# Aedes aegypti T-complex protein 1 subunit gamma (5572840)

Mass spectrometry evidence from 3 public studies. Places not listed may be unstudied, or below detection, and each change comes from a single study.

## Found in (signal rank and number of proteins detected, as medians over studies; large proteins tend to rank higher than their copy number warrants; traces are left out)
  embryo (Aedes aegypti with Wolbachia pipientis); #41 of 1000 (1 study)
  testis (Aedes aegypti with Wolbachia pipientis); #93 of 2400 (1 study)
  Aag-2 cells; #140 of 1400 (1 study)
  Aag-2 cells (Aedes aegypti with Chikungunya virus); #140 of 1300 (1 study)
  adult female; #200 of 450 (1 study)
  larva; #330 of 860 (1 study)